# Tc00.1047053509671.110 (Uncharacterized protein), Trypanosoma cruzi

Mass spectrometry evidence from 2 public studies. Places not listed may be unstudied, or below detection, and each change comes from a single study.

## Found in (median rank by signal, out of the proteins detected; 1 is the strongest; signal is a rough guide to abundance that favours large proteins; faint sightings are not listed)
* epimastigotes | #1100 of 7500 (1 study)
* trypomastigotes | #1200 of 3400 (1 study)
* amastigotes | #1700 of 4700 (1 study)
* cultured cells | #1600 of 3200 (1 study)
* cultured cells (Trypanosoma cruzi with Rattus norvegicus) | #1900 of 3100 (1 study)

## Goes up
* metacyclic trypomastigotes vs epimastigotes [Trypanosoma cruzi Sylvio X10 metacyclic trypomastigotes purified from culture vs Trypanosoma cruzi Sylvio X10 epimastigotes from axenic culture]: 2.1-fold (n=4)
* cell-derived trypomastigotes vs epimastigotes [Trypanosoma cruzi Sylvio X10 cell culture-derived trypomastigotes from infected H9-C2 cardiomyocyte cultures vs Trypanosoma cruzi Sylvio X10 epimastigotes from axenic culture]: 2.1-fold (n=4)

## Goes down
* amastigote vs epimastigote stage [Trypanosoma cruzi CL Brener parasites]: 1.8-fold (n=8)